**Zea mays GRF1_4 14-3-3-like protein GF14-6**

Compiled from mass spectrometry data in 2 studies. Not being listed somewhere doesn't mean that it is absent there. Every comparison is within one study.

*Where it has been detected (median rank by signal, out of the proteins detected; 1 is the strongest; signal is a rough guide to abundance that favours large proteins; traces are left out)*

- embryo; #240 of 1700 (1 study)
- leaf (Zea mays with Bipolaris maydis); #340 of 680 (1 study)
- callus; #520 of 1400 (1 study)

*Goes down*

- callus induced from immature embryo (one month) vs immature embryo [callus induced in culture from immature zygotic embryos of maize Tuxpeño VS-535 vs immature zygotic embryos of maize Tuxpeño VS-535]: 1.8x (n=3)
- callus induced from mature embryo (one month) vs mature embryo [callus induced in culture from mature zygotic embryos of maize Tuxpeño VS-535 vs mature zygotic embryos of maize Tuxpeño VS-535]: 3.8x (n=3)